Title: Rattus norvegicus Gde1 – Glycerophosphodiester phosphodiesterase 1

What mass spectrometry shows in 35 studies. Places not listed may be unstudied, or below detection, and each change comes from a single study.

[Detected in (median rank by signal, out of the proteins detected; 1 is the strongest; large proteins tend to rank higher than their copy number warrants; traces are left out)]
- blood	#350 of 1400 (1 study)
- oligodendrocyte precursor cells	#670 of 3400 (1 study)
- spinal cord	#1600 of 5500 (4 studies, 340 to 2000)
- INS-1E cells	#2200 of 10000 (1 study)
- frontal cortex	#2000 of 5800 (2 studies, 1800 to 2100)
- cortical neurons	#1800 of 4700 (1 study)
- kidney tubules	#2200 of 5900 (1 study)
- submandibular gland	#2000 of 4700 (1 study)
- kidney	#1900 of 4000 (6 studies, 1600 to 2200)
- lung	#2200 of 5100 (3 studies, 1800 to 2600)
- atrial cardiomyocytes	#2100 of 4400 (1 study)
- testis	#2300 of 4200 (2 studies, 1900 to 2700)
- brain	#2000 of 3200 (5 studies, 1700 to 2600)
- glomerulus	#2900 of 6200 (1 study)
- nucleus accumbens	#2900 of 5900 (2 studies, 2100 to 3700)
- hippocampus	#2800 of 5600 (5 studies, 1800 to 3500)
- NR8383 cells	#3400 of 6000 (1 study)
- primitive heart tube	#3800 of 7100 (1 study)
- heart	#3800 of 6700 (1 study)
- heart primordium	#4400 of 7200 (1 study)
- bone marrow mesenchymal stromal cells	#4600 of 7300 (1 study)

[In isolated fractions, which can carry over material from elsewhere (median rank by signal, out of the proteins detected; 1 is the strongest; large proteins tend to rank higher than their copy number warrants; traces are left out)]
- brain, synaptic vesicles	#630 of 3200 (1 study)
- INS-1E cells, membranes	#1400 of 9300 (1 study)
- L6 myoblasts, membranes	#1200 of 6200 (1 study)
- frontal cortex, synaptosomes	#1600 of 6700 (1 study)

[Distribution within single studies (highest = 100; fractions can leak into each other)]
- fractions of INS-1E cells: membranes 100, whole 62, nucleus 30

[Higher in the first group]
- angiotumoroid (tumor cells plus microvascular fragments) vs microvascular fragment spheroid, in angiotumoroids of primary rat breast tumor cells co-cultured with adipose-derived microvascular fragments in low-attachment culture vs spheroids of rat adipose-derived microvascular fragments grown in low-attachment culture: 1.8-fold (n=4)

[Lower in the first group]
- 3 days of differentiation vs undifferentiated myoblasts, in membrane-enriched fraction of rat L6 myoblast cell line differentiated into myotubes: 1.3-fold (n=3)
- 7-day myotubes vs undifferentiated myoblasts, in membrane-enriched fraction of rat L6 myoblast cell line differentiated into myotubes: 1.5-fold (n=3)

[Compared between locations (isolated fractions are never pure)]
- nucleus vs total lysate, in Rattus norvegicus INS-1E cells: 2.2-fold lower (n=3)
- lung vs kidney, in Rattus norvegicus: 1.5-fold lower (n=4)